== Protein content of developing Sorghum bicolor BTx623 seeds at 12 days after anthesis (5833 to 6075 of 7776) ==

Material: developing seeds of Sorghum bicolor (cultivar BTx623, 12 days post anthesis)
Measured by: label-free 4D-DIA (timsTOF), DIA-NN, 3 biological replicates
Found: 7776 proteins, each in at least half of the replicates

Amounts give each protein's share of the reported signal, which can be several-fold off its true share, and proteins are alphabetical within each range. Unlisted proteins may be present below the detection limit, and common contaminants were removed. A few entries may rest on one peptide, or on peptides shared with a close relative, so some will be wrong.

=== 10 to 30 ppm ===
{"gene": "atpI", "protein": "ATP synthase subunit a, chloroplastic"}
{"gene": "FEN1-A", "protein": "Flap endonuclease 1-A"}
{"gene": "Sb04g002820", "protein": "CASP-like protein 4A1"}
{"gene": "Sb10g008780", "protein": "Alanine--tRNA ligase, chloroplastic/mitochondrial"}
{"gene": "SORBI_3001G005500", "protein": "Sigma 54 modulation/S30EA ribosomal protein C-terminal domain-containing protein"}
{"gene": "SORBI_3001G010200", "protein": "DUF7705 domain-containing protein"}
{"gene": "SORBI_3001G011700", "protein": "aspartate kinase"}
{"gene": "SORBI_3001G022500", "protein": "Lysine--tRNA ligase"}
{"gene": "SORBI_3001G056601", "protein": "tryptophan synthase"}
{"gene": "SORBI_3001G057600", "protein": "DUF3700 domain-containing protein"}
{"gene": "SORBI_3001G063000", "protein": "Alpha/beta hydrolase fold-3 domain-containing protein"}
{"gene": "SORBI_3001G077200", "protein": "NPH3 domain-containing protein"}
{"gene": "SORBI_3001G088100", "protein": "Transcriptional adapter"}
{"gene": "SORBI_3001G100400", "protein": "Ribosomal protein L7/L12 C-terminal domain-containing protein"}
{"gene": "SORBI_3001G104700", "protein": "Thioredoxin domain-containing protein"}
{"gene": "SORBI_3001G109800", "protein": "SWI/SNF complex subunit SWI3D"}
{"gene": "SORBI_3001G119200", "protein": "Plantacyanin"}
{"gene": "SORBI_3001G119600", "protein": "RanBP2-type domain-containing protein"}
{"gene": "SORBI_3001G125000", "protein": "Uncharacterized protein"}
{"gene": "SORBI_3001G127400", "protein": "Protein yippee-like"}
{"gene": "SORBI_3001G127500", "protein": "ABC1 atypical kinase-like domain-containing protein"}
{"gene": "SORBI_3001G130700", "protein": "SOSEKI DIX-like domain-containing protein"}
{"gene": "SORBI_3001G135600", "protein": "GDSL esterase/lipase"}
{"gene": "SORBI_3001G146800", "protein": "Membralin"}
{"gene": "SORBI_3001G174700", "protein": "beta-aspartyl-peptidase"}
{"gene": "SORBI_3001G188000", "protein": "Methyltransferase FkbM domain-containing protein"}
{"gene": "SORBI_3001G203100", "protein": "Uncharacterized protein"}
{"gene": "SORBI_3001G222000", "protein": "Uncharacterized protein"}
{"gene": "SORBI_3001G222400", "protein": "Uncharacterized protein"}
{"gene": "SORBI_3001G283700", "protein": "glycerol-3-phosphate 1-O-acyltransferase"}
{"gene": "SORBI_3001G297700", "protein": "Uncharacterized protein"}
{"gene": "SORBI_3001G308700", "protein": "Cytochrome c-type biogenesis protein CcmE"}
{"gene": "SORBI_3001G312200", "protein": "Knottins-like domain-containing protein"}
{"gene": "SORBI_3001G315800", "protein": "Ornithine cyclodeaminase"}
{"gene": "SORBI_3001G317400", "protein": "Glutathione S-transferase"}
{"gene": "SORBI_3001G326100", "protein": "Uncharacterized protein"}
{"gene": "SORBI_3001G338400", "protein": "Hexosyltransferase"}
{"gene": "SORBI_3001G339500", "protein": "Uncharacterized protein"}
{"gene": "SORBI_3001G341500", "protein": "Transcription initiation factor TFIID subunit 9"}
{"gene": "SORBI_3001G372500", "protein": "UDP-glucose 4-epimerase"}
{"gene": "SORBI_3001G374000", "protein": "Uncharacterized protein"}
{"gene": "SORBI_3001G389100", "protein": "DUF632 domain-containing protein"}
{"gene": "SORBI_3001G404500", "protein": "Gamma-interferon-inducible lysosomal thiol reductase"}
{"gene": "SORBI_3001G418800", "protein": "BGGP Beta-1-3-galactosyl-O-glycosyl-glycoprotein"}
{"gene": "SORBI_3001G419000", "protein": "Heat shock protein 70"}
{"gene": "SORBI_3001G459500", "protein": "Disease resistance R13L4/SHOC-2-like LRR domain-containing protein"}
{"gene": "SORBI_3001G461600", "protein": "Cystatin domain-containing protein"}
{"gene": "SORBI_3001G463500", "protein": "Sulfhydryl oxidase"}
{"gene": "SORBI_3001G465300", "protein": "Btz domain-containing protein"}
{"gene": "SORBI_3001G475000", "protein": "Uncharacterized protein"}
{"gene": "SORBI_3001G500300", "protein": "RRM domain-containing protein"}
{"gene": "SORBI_3001G501900", "protein": "Macro domain-containing protein"}
{"gene": "SORBI_3001G507400", "protein": "PHD finger protein ING"}
{"gene": "SORBI_3001G522300", "protein": "Protein kinase domain-containing protein"}
{"gene": "SORBI_3002G009800", "protein": "Leo1-like protein"}
{"gene": "SORBI_3002G027800", "protein": "Large ribosomal subunit protein uL5m"}
{"gene": "SORBI_3002G046700", "protein": "Ketoreductase domain-containing protein"}
{"gene": "SORBI_3002G049200", "protein": "PHD-type domain-containing protein"}
{"gene": "SORBI_3002G055600", "protein": "GH18 domain-containing protein"}
{"gene": "SORBI_3002G068900", "protein": "Uncharacterized protein"}
{"gene": "SORBI_3002G079100", "protein": "SET domain-containing protein"}
{"gene": "SORBI_3002G081400", "protein": "ABC1 atypical kinase-like domain-containing protein"}
{"gene": "SORBI_3002G083266", "protein": "Cytochrome b5 heme-binding domain-containing protein"}
{"gene": "SORBI_3002G110700", "protein": "STEEP1 domain-containing protein"}
{"gene": "SORBI_3002G127100", "protein": "Luc7-like protein 3"}
{"gene": "SORBI_3002G139900", "protein": "glucomannan 4-beta-mannosyltransferase"}
{"gene": "SORBI_3002G153700", "protein": "Mediator of RNA polymerase II transcription subunit 14"}
{"gene": "SORBI_3002G158800", "protein": "Uncharacterized protein"}
{"gene": "SORBI_3002G200900", "protein": "AB hydrolase-1 domain-containing protein"}
{"gene": "SORBI_3002G219700", "protein": "Uncharacterized protein"}
{"gene": "SORBI_3002G221900", "protein": "1-aminocyclopropane-1-carboxylate oxidase 1"}
{"gene": "SORBI_3002G253400", "protein": "FAD dependent oxidoreductase domain-containing protein"}
{"gene": "SORBI_3002G256900", "protein": "Acyl-[acyl-carrier-protein] hydrolase"}
{"gene": "SORBI_3002G262100", "protein": "RNA helicase"}
{"gene": "SORBI_3002G276100", "protein": "Lon protease homolog 2, peroxisomal"}
{"gene": "SORBI_3002G281400", "protein": "DUF1279 domain-containing protein"}
{"gene": "SORBI_3002G300300", "protein": "Uncharacterized protein"}
{"gene": "SORBI_3002G305000", "protein": "Rho-GAP domain-containing protein"}
{"gene": "SORBI_3002G306201", "protein": "peptidylprolyl isomerase"}
{"gene": "SORBI_3002G309100", "protein": "Uncharacterized protein"}
{"gene": "SORBI_3002G314200", "protein": "Lon N-terminal domain-containing protein"}
{"gene": "SORBI_3002G320900", "protein": "Patatin"}
{"gene": "SORBI_3002G346200", "protein": "Protein TIME FOR COFFEE"}
{"gene": "SORBI_3002G346900", "protein": "Pre-mRNA-splicing factor 18"}
{"gene": "SORBI_3002G353400", "protein": "Sugar phosphate transporter domain-containing protein"}
{"gene": "SORBI_3002G362300", "protein": "Protein UXT homolog"}
{"gene": "SORBI_3002G365100", "protein": "RRM domain-containing protein"}
{"gene": "SORBI_3002G368400", "protein": "Mitochondrial import inner membrane translocase subunit TIM17-2-like"}
{"gene": "SORBI_3002G393500", "protein": "Uncharacterized protein"}
{"gene": "SORBI_3002G408800", "protein": "[RNA-polymerase]-subunit kinase"}
{"gene": "SORBI_3003G044800", "protein": "Peptidase A1 domain-containing protein"}
{"gene": "SORBI_3003G052000", "protein": "Neprosin PEP catalytic domain-containing protein"}
{"gene": "SORBI_3003G054900", "protein": "NAB domain-containing protein"}
{"gene": "SORBI_3003G065400", "protein": "Alpha/beta hydrolase fold-3 domain-containing protein"}
{"gene": "SORBI_3003G077300", "protein": "Uncharacterized protein"}
{"gene": "SORBI_3003G078300", "protein": "Malectin-like domain-containing protein"}
{"gene": "SORBI_3003G098200", "protein": "Uncharacterized protein"}
{"gene": "SORBI_3003G103300", "protein": "1-deoxy-D-xylulose-5-phosphate reductoisomerase"}
{"gene": "SORBI_3003G104350", "protein": "NmrA-like domain-containing protein"}
{"gene": "SORBI_3003G126600", "protein": "Rab escort protein 1"}
{"gene": "SORBI_3003G140000", "protein": "S-adenosylmethionine synthase"}
{"gene": "SORBI_3003G144700", "protein": "UspA domain-containing protein"}
{"gene": "SORBI_3003G158900", "protein": "Poly [ADP-ribose] polymerase"}
{"gene": "SORBI_3003G197800", "protein": "PPIase cyclophilin-type domain-containing protein"}
{"gene": "SORBI_3003G205200", "protein": "ZFYVE26-like TPR repeats domain-containing protein"}
{"gene": "SORBI_3003G205400", "protein": "Uncharacterized protein"}
{"gene": "SORBI_3003G246000", "protein": "Ribosomal RNA-processing protein 40"}
{"gene": "SORBI_3003G250600", "protein": "Glutaredoxin domain-containing protein"}
{"gene": "SORBI_3003G275600", "protein": "KRR1 small subunit processome component"}
{"gene": "SORBI_3003G284500", "protein": "Surfeit locus protein 5"}
{"gene": "SORBI_3003G288000", "protein": "Glycosyltransferase"}
{"gene": "SORBI_3003G293400", "protein": "dolichyl-diphosphooligosaccharide--protein glycotransferase"}
{"gene": "SORBI_3003G296800", "protein": "Uncharacterized protein"}
{"gene": "SORBI_3003G309200", "protein": "mRNA decay factor PAT1 domain-containing protein"}
{"gene": "SORBI_3003G314400", "protein": "Purple acid phosphatase"}
{"gene": "SORBI_3003G332500", "protein": "Vacuolar protein-sorting-associated protein 36"}
{"gene": "SORBI_3003G336900", "protein": "Protein kinase domain-containing protein"}
{"gene": "SORBI_3003G371100", "protein": "Major facilitator superfamily (MFS) profile domain-containing protein"}
{"gene": "SORBI_3003G374000", "protein": "protein-serine/threonine phosphatase"}
{"gene": "SORBI_3003G376700", "protein": "Hexosyltransferase"}
{"gene": "SORBI_3003G381300", "protein": "Uncharacterized protein"}
{"gene": "SORBI_3003G388700", "protein": "50S ribosomal protein L13"}
{"gene": "SORBI_3003G398100", "protein": "ABC transporter B family member 26, chloroplastic"}
{"gene": "SORBI_3003G402100", "protein": "non-specific serine/threonine protein kinase"}
{"gene": "SORBI_3003G414600", "protein": "Thiamine pyrophosphokinase"}
{"gene": "SORBI_3003G420100", "protein": "RRM domain-containing protein"}
{"gene": "SORBI_3003G441200", "protein": "aspartyl aminopeptidase"}
{"gene": "SORBI_3003G444800", "protein": "Uncharacterized protein"}
{"gene": "SORBI_3004G000700", "protein": "Fe2OG dioxygenase domain-containing protein"}
{"gene": "SORBI_3004G011000", "protein": "RNA-binding protein NOB1"}
{"gene": "SORBI_3004G025400", "protein": "Phosphatidate cytidylyltransferase"}
{"gene": "SORBI_3004G030100", "protein": "Anthranilate phosphoribosyltransferase"}
{"gene": "SORBI_3004G033600", "protein": "DUF3615 domain-containing protein"}
{"gene": "SORBI_3004G037700", "protein": "Putative gamma-glutamylcyclotransferase"}
{"gene": "SORBI_3004G060600", "protein": "Proline-rich protein PRCC"}
{"gene": "SORBI_3004G082700", "protein": "Pentacotripeptide-repeat region of PRORP domain-containing protein"}
{"gene": "SORBI_3004G103300", "protein": "NAD(P)-binding domain-containing protein"}
{"gene": "SORBI_3004G113700", "protein": "C3H1-type domain-containing protein"}
{"gene": "SORBI_3004G124400", "protein": "DUF3119 family protein"}
{"gene": "SORBI_3004G131300", "protein": "mRNA decay factor PAT1 domain-containing protein"}
{"gene": "SORBI_3004G135400", "protein": "HAUS augmin-like complex subunit 6 N-terminal domain-containing protein"}
{"gene": "SORBI_3004G149700", "protein": "Protein ROOT HAIR DEFECTIVE 3 homolog"}
{"gene": "SORBI_3004G165000", "protein": "Probable sodium/metabolite cotransporter BASS4, chloroplastic"}
{"gene": "SORBI_3004G167900", "protein": "Pectinesterase inhibitor domain-containing protein"}
{"gene": "SORBI_3004G186600", "protein": "Glycosyltransferase"}
{"gene": "SORBI_3004G196700", "protein": "FYVE-type domain-containing protein"}
{"gene": "SORBI_3004G198600", "protein": "non-specific serine/threonine protein kinase"}
{"gene": "SORBI_3004G221700", "protein": "Uncharacterized protein"}
{"gene": "SORBI_3004G228000", "protein": "DUF1771 domain-containing protein"}
{"gene": "SORBI_3004G271700", "protein": "ADP-ribosylation factor"}
{"gene": "SORBI_3004G294500", "protein": "Uncharacterized protein"}
{"gene": "SORBI_3004G297700", "protein": "Uncharacterized protein"}
{"gene": "SORBI_3004G339600", "protein": "Ankyrin repeat domain-containing protein"}
{"gene": "SORBI_3004G357600", "protein": "Sucrose synthase"}
{"gene": "SORBI_3005G032300", "protein": "Ubiquitin-like domain-containing protein"}
{"gene": "SORBI_3005G044800", "protein": "AB hydrolase-1 domain-containing protein"}
{"gene": "SORBI_3005G058800", "protein": "Alkaline/neutral invertase"}
{"gene": "SORBI_3005G071300", "protein": "Glycosyltransferase"}
{"gene": "SORBI_3005G091700", "protein": "60S ribosomal protein L18a"}
{"gene": "SORBI_3005G127000", "protein": "Uncharacterized protein"}
{"gene": "SORBI_3005G128100", "protein": "Acyl carrier protein"}
{"gene": "SORBI_3005G133800", "protein": "No exine formation 1"}
{"gene": "SORBI_3005G142800", "protein": "Exportin-1/Importin-beta-like domain-containing protein"}
{"gene": "SORBI_3005G145300", "protein": "PAS domain-containing protein"}
{"gene": "SORBI_3005G148700", "protein": "Uncharacterized protein"}
{"gene": "SORBI_3005G155800", "protein": "Actin-related protein 2/3 complex subunit 5"}
{"gene": "SORBI_3005G160100", "protein": "Replication factor C subunit 1"}
{"gene": "SORBI_3005G160200", "protein": "Sialyltransferase-like protein"}
{"gene": "SORBI_3005G164500", "protein": "XS domain-containing protein"}
{"gene": "SORBI_3005G202000", "protein": "DUF3615 domain-containing protein"}
{"gene": "SORBI_3006G015900", "protein": "Thaumatin-like protein"}
{"gene": "SORBI_3006G017600", "protein": "DNA-directed RNA polymerase subunit"}
{"gene": "SORBI_3006G128900", "protein": "Protein kinase domain-containing protein"}
{"gene": "SORBI_3006G131900", "protein": "BHLH domain-containing protein"}
{"gene": "SORBI_3006G137600", "protein": "Tudor domain-containing protein"}
{"gene": "SORBI_3006G143300", "protein": "RRM domain-containing protein"}
{"gene": "SORBI_3006G160700", "protein": "Beta-fructofuranosidase"}
{"gene": "SORBI_3006G209300", "protein": "Uncharacterized protein"}
{"gene": "SORBI_3006G215400", "protein": "non-specific serine/threonine protein kinase"}
{"gene": "SORBI_3006G254000", "protein": "flavanone 3-dioxygenase"}
{"gene": "SORBI_3006G267500", "protein": "Katanin p80 WD40 repeat-containing subunit B1 homolog"}
{"gene": "SORBI_3006G280300", "protein": "C2 domain-containing protein"}
{"gene": "SORBI_3007G000400", "protein": "TF-B3 domain-containing protein"}
{"gene": "SORBI_3007G003100", "protein": "Transmembrane protein 18"}
{"gene": "SORBI_3007G011700", "protein": "Non-lysosomal glucosylceramidase"}
{"gene": "SORBI_3007G011800", "protein": "KHDC4/BBP-like KH-domain type I domain-containing protein"}
{"gene": "SORBI_3007G034500", "protein": "MORF/ORRM1/DAG-like MORF domain-containing protein"}
{"gene": "SORBI_3007G059600", "protein": "non-specific serine/threonine protein kinase"}
{"gene": "SORBI_3007G069000", "protein": "lactoylglutathione lyase"}
{"gene": "SORBI_3007G073600", "protein": "AUGMIN subunit 2"}
{"gene": "SORBI_3007G118000", "protein": "DRBM domain-containing protein"}
{"gene": "SORBI_3007G119200", "protein": "GRIP domain-containing protein"}
{"gene": "SORBI_3007G137700", "protein": "Uncharacterized protein"}
{"gene": "SORBI_3007G139700", "protein": "Defective in cullin neddylation protein"}
{"gene": "SORBI_3007G161500", "protein": "Proton gradient regulation 5"}
{"gene": "SORBI_3007G180000", "protein": "RRM domain-containing protein"}
{"gene": "SORBI_3007G193300", "protein": "Uncharacterized protein"}
{"gene": "SORBI_3007G193700", "protein": "Threonylcarbamoyl-AMP synthase"}
{"gene": "SORBI_3008G021700", "protein": "peptidylprolyl isomerase"}
{"gene": "SORBI_3008G035800", "protein": "Glycosyltransferase 3"}
{"gene": "SORBI_3008G117400", "protein": "Uncharacterized protein"}
{"gene": "SORBI_3008G118400", "protein": "Acyl-CoA-binding domain-containing protein"}
{"gene": "SORBI_3009G003800", "protein": "Uncharacterized protein"}
{"gene": "SORBI_3009G017000", "protein": "DUF674 domain-containing protein"}
{"gene": "SORBI_3009G020100", "protein": "Nudix hydrolase domain-containing protein"}
{"gene": "SORBI_3009G024000", "protein": "DEUBAD domain-containing protein"}
{"gene": "SORBI_3009G025400", "protein": "Uncharacterized protein"}
{"gene": "SORBI_3009G031600", "protein": "F-box protein AT5G49610-like beta-propeller domain-containing protein"}
{"gene": "SORBI_3009G050200", "protein": "Mediator of RNA polymerase II transcription subunit 28"}
{"gene": "SORBI_3009G056700", "protein": "CBM20 domain-containing protein"}
{"gene": "SORBI_3009G079100", "protein": "non-specific serine/threonine protein kinase"}
{"gene": "SORBI_3009G086200", "protein": "E2 ubiquitin-conjugating enzyme"}
{"gene": "SORBI_3009G100900", "protein": "CASP-like protein"}
{"gene": "SORBI_3009G105000", "protein": "Uncharacterized protein"}
{"gene": "SORBI_3009G138200", "protein": "Protein kinase domain-containing protein"}
{"gene": "SORBI_3009G156600", "protein": "Amino acid transporter transmembrane domain-containing protein"}
{"gene": "SORBI_3009G203733", "protein": "Uncharacterized protein"}
{"gene": "SORBI_3009G213300", "protein": "Serine aminopeptidase S33 domain-containing protein"}
{"gene": "SORBI_3009G213900", "protein": "Glucosamine inositolphosphorylceramide transferase 1"}
{"gene": "SORBI_3009G214600", "protein": "Cytokinin riboside 5'-monophosphate phosphoribohydrolase"}
{"gene": "SORBI_3009G231100", "protein": "3-deoxy-manno-octulosonate cytidylyltransferase"}
{"gene": "SORBI_3009G235900", "protein": "Major facilitator superfamily (MFS) profile domain-containing protein"}
{"gene": "SORBI_3009G239400", "protein": "Bifunctional inhibitor/plant lipid transfer protein/seed storage helical domain-containing protein"}
{"gene": "SORBI_3009G258100", "protein": "Calcium permeable stress-gated cation channel 1"}
{"gene": "SORBI_3010G000900", "protein": "RING-type E3 ubiquitin transferase"}
{"gene": "SORBI_3010G002600", "protein": "Methyltransferase"}
{"gene": "SORBI_3010G002800", "protein": "Phytoene synthase"}
{"gene": "SORBI_3010G016600", "protein": "Uncharacterized protein"}
{"gene": "SORBI_3010G035400", "protein": "DUF1995 domain-containing protein"}
{"gene": "SORBI_3010G058500", "protein": "Uncharacterized protein"}
{"gene": "SORBI_3010G116600", "protein": "FHA domain-containing protein"}
{"gene": "SORBI_3010G118200", "protein": "1-phosphatidylinositol 4-kinase"}
{"gene": "SORBI_3010G147100", "protein": "VHS domain-containing protein"}
{"gene": "SORBI_3010G152100", "protein": "Uncharacterized protein"}
{"gene": "SORBI_3010G153300", "protein": "ATP-dependent RNA helicase"}
{"gene": "SORBI_3010G159400", "protein": "Cationic amino acid transporter C-terminal domain-containing protein"}
{"gene": "SORBI_3010G186500", "protein": "TPX2 C-terminal domain-containing protein"}
{"gene": "SORBI_3010G203200", "protein": "Protein kinase domain-containing protein"}
{"gene": "SORBI_3010G219100", "protein": "non-specific serine/threonine protein kinase"}
{"gene": "SORBI_3010G244900", "protein": "Pentacotripeptide-repeat region of PRORP domain-containing protein"}
{"gene": "SORBI_3010G263800", "protein": "Uncharacterized protein"}
{"gene": "SORBI_3010G264400", "protein": "Protein kinase domain-containing protein"}
{"gene": "SORBI_3010G269200", "protein": "Bacterial surface antigen (D15) domain-containing protein"}